**MGAL_10B009541, Large ribosomal subunit protein eL24 in Mytilus galloprovincialis**

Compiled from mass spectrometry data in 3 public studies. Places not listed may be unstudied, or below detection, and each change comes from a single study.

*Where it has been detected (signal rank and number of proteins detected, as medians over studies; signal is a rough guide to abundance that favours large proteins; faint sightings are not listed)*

  oocytes: rank 420 of 2700 (1 study)
  gill: rank 550 of 3600 (1 study)
  hemocytes: rank 400 of 1100 (1 study)